== Polar metabolites in serum of chow-fed male mice ==

Serum was collected from adult male mice on standard chow after a 4-hour fast. Water-soluble metabolites were extracted with cold methanol, acetonitrile and water, then measured by hydrophilic-interaction LC-MS. Identities were assigned from accurate mass and retention time against a library of known compounds. These animals were the wild-type controls in a study of the mitochondrial choline carrier SLC25A48.

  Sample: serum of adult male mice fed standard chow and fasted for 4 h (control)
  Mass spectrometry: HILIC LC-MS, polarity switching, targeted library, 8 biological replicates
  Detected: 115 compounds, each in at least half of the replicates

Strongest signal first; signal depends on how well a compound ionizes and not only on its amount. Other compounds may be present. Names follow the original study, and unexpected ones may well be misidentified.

Rank,Metabolite
1,Lactic acid
2,Choline
3,CAR 2:0
4,Glucose
5,Glutamine
6,Betaine
7,Creatine
8,Carnitine
9,Arginine
10,Pyruvic acid
11,Taurine
12,3-Hydroxybutyric acid
13,Succinic acid
14,Malic acid
15,Lysine
16,2-Oxoglutaric acid
17,Proline
18,Leucine
19,Citric acid
20,3-Methyl-2-oxobutanoic acid
21,3-Hydroxyisobutyric acid
22,Valine
23,Methionine
24,N-Acetylglycine
25,Allantoin
26,Pyroglutamic acid
27,Alanine
28,Isoleucine
29,3-Methylglutaconic acid
30,Sarcosine
31,Tryptophan
32,Serine
33,3-Methylhistidine
34,cis-Aconitic acid
35,Methylnicotinamide
36,Ornithine
37,Glycerophosphocholine
38,Histamine
39,N-Acetylleucine
40,Phenylalanine
41,ADMA
42,Ethylmalonic acid
43,Tyrosine
44,Glutamic acid
45,Gluconic acid
46,Acetoacetic acid
47,Citrulline
48,Trimethyllysine
49,Uric acid
50,Citramalic acid
51,Glycine
52,Fumaric acid
53,3-Hydroxy-3-methylglutaric acid
54,Fucose
55,Serotonin
56,Glucuronic acid
57,Pipecolic acid
58,N-Acetylserine
59,Asparagine
60,Adenosine
61,Urocanic acid
62,Orotic acid
63,Dimethylglycine
64,Aminoadipic acid
65,Pantothenic acid
66,Phosphocreatine
67,N-Acetylaspartic acid
68,Acetylglutamine
69,Glyceric acid
70,Galactitol
71,Hippuric acid
72,N-Acetylphenylalanine
73,trans-4-Hydroxyproline
74,Glycerol 3-phosphate
75,N-Methylglutamic acid
76,CAR 16:0
77,Nicotinamide
78,Hypotaurine
79,Anserine
80,Indolelactic acid
81,Ribose 5-phosphate
82,Thymidine
83,Cystine
84,N-Acetylalanine
85,Homovanillic acid
86,Homoarginine
87,N-Acetylglutamic acid
88,Phosphoethanolamine
89,Cytidine
90,Homocitrulline
91,Aspartic acid
92,N-Acetyllysine
93,Carnosine
94,CAR 5:0;O2
95,Glucosamine
96,N-Acetyltryptophan
97,Glucose 6-phosphate
98,Thymine
99,gamma-Glutamylalanine
100,N-Acetylmethionine
101,Sebacic acid
102,3-Ureidopropionic acid
103,S-Adenosylmethionine
104,O-Succinylhomoserine
105,Guanidinosuccinic acid
106,N-Formylglycine
107,Dihydroxyacetone phosphate
108,Kynurenine
109,Uridine
110,S-Adenosylhomocysteine
111,Fructose 6-phosphate
112,Dihydroorotic acid
113,Oxaloacetic acid
114,Guanidoacetic acid
115,Biotin

Lactate ranks first, followed by choline, acetylcarnitine, glucose and glutamine, with betaine, creatine and carnitine close behind. Choline and its oxidation product betaine thus rank high, and dimethylglycine and sarcosine, the next steps in that pathway, were detected at lower levels.